# 2-Pyridylacetic acid

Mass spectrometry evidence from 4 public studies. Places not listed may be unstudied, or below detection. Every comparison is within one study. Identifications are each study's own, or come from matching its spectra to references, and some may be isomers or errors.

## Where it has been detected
amniotic fluid (Homo sapiens)	1 study
urine (Homo sapiens)	1 study
liver (Mus musculus)	1 study
feces (Mus musculus)	1 study

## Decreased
high-cellulose purified diet vs low-fiber purified diet, both with anti-PD-1, in feces of female C57BL/6J mice bearing subcutaneous tumors: 1.8-fold (n=6)
high-cellulose purified diet with 1.9% inulin vs low-fiber purified diet, both with anti-PD-1, in feces of female C57BL/6J mice bearing subcutaneous tumors: 1.9-fold (n=6)